# Pcx (Pyruvate carboxylase) in Mus musculus [E9QPD7]

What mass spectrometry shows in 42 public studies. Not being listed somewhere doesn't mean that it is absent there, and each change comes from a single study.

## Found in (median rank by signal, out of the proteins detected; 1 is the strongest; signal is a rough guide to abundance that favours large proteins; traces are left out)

  kidney (Mus musculus with Mouse kidney parvovirus) | rank 24 of 2100 (1 study)
  alveolar type 2 cells | rank 40 of 3700 (1 study)
  gonadal white adipocytes | rank 75 of 7600 (1 study)
  thalamus | rank 110 of 8800 (1 study)
  lacrimal gland | rank 72 of 1500 (1 study)
  cortical astrocytes | rank 150 of 3900 (2 studies, 92 to 210)
  olfactory bulb | rank 180 of 2800 (1 study)
  MH22a cells | rank 300 of 6300 (1 study)
  muscle | rank 300 of 3500 (1 study)
  right ventricle | rank 430 of 4900 (3 studies, 44 to 660)
  left ventricle | rank 430 of 4800 (3 studies, 68 to 670)
  right atrium | rank 500 of 5500 (1 study)
  plantaris muscle | rank 120 of 300 (1 study)
  aortic arch | rank 330 of 1700 (1 study)
  left atrium | rank 620 of 5500 (1 study)
  ML-1 cells | rank 710 of 7000 (1 study)
  NSC-34 cells | rank 680 of 6300 (1 study)
  Th2 cells | rank 770 of 7100 (1 study)
  aorta | rank 410 of 1500 (3 studies, 360 to 510)
  thoracic aorta | rank 1100 of 7900 (1 study)
  posterior presomitic mesoderm | rank 1200 of 7400 (1 study)
  anterior presomitic mesoderm | rank 1200 of 7500 (1 study)
  N9 microglia | rank 1300 of 6300 (1 study)
  somites | rank 1400 of 7500 (1 study)
  quadriceps muscle | rank 1200 of 4200 (2 studies, 930 to 1400)
  reticulocytes | rank 990 of 2000 (1 study)
  KPK cells | rank 1400 of 3700 (1 study)
  B cells | rank 2200 of 7500 (1 study)
  NIH-3T3 cells | rank 1600 of 4000 (2 studies, 700 to 2500)
  fibroblasts | rank 2600 of 7900 (1 study)
  AML12 cells | rank 2500 of 4100 (1 study)
  KP-1 cells | rank 2500 of 3600 (1 study)
  CD8+ T cells | rank 4700 of 7900 (1 study)

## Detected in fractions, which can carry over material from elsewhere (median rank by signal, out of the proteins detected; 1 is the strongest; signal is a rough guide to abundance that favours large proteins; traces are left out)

  liver, extracellular matrix | rank 120 of 2800 (1 study)
  hippocampus, autophagic vesicles | rank 120 of 1800 (1 study)
  primary myoblasts, cytoplasm | rank 240 of 3800 (1 study)
  cerebral cortex, synaptosomes | rank 810 of 8100 (1 study)
  hippocampus, synaptosomes | rank 830 of 8100 (1 study)
  brain microvessels, microvascular fragments | rank 1200 of 9100 (1 study)
  hippocampus, cytosol | rank 2000 of 7800 (1 study)
  cerebral cortex, cytosol | rank 2400 of 8200 (1 study)

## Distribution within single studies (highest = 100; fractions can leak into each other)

  kidney 100, liver 95, brain 25

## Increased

  angiotensin II infusion vs saline — aorta segments of adult male Apoe-/- mice — 2.3x (n=48)
  angiotensin II infusion vs saline — aorta segments of adult male Ldlr-/- mice — 2.1x (n=48)
  Slc33a1 knockout with empty vector vs Slc33a1 cDNA add-back — Slc33a1 knockout KPK mouse lung cancer cells — 1.5x (n=3)
  IMT vs vehicle, both on a chow diet — liver tissue of adult male C57BL/6N mice on a chow diet — 1.6x (n=3)
  tirapazamine-resistant subline (kept in 5 µM tirapazamine) vs parental line — mouse MH22a hepatoma cells — 1.3x (n=3)
  hydrogen peroxide-induced senescence vs untreated — NIH 3T3 mouse fibroblasts — 3.9x (n=4)
  5% protein vs 20% protein diet, both high-carbohydrate, wild type — white adipose tissue of mice — 2.4x (n=4)

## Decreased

  wild-type Citrobacter rodentium infection vs uninfected — intestinal epithelial cells isolated from the colon of mice — 1.8x (n=2)
  high-fat diet, L-NAME and chronic hypoxia vs standard chow diet — left ventricle of adult mice — 1.7x (n=5)
  Fbxl4 knockout vs wild type — liver of 1-year-old mice — 1.5x (n=3)
  high-fat diet, L-NAME and chronic hypoxia vs standard chow diet — right ventricle of adult mice — 1.7x (n=4)

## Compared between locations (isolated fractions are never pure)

  kidney vs brain — Mus musculus — 4x higher (n=2)
  left atrium vs left ventricle — heart tissue of mice — 1.9x lower (n=3)
  liver vs brain — Mus musculus — 3.8x higher (n=2)